# Ceramide species in lung tissue of saline-treated Parp1 wild-type mice (129S background)

Lungs were taken from Parp1 wild-type mice on a 129S background that had received saline, the vehicle control in a bleomycin lung-injury model. A targeted LC-MS/MS panel measured six ceramides, sphingolipids made of a sphingosine base joined to a fatty acid of a particular chain length.

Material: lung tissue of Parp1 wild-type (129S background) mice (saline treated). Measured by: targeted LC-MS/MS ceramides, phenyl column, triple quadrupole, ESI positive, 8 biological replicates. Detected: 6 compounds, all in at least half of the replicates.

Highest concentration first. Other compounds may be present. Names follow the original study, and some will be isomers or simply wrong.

- Cer 18:1;O2/16:0
- Cer 18:1;O2/20:0
- Cer 18:1;O2/18:0
- Cer 18:1;O2/24:0
- Cer 18:1;O2/18:1
- Cer 18:1;O2/14:0

Among the measured species, palmitoyl ceramide (Cer 18:1;O2/16:0) leads by a wide margin, followed by the C20:0 species. Only a small targeted panel was quantified, so very-long-chain species such as C24:1 are not represented.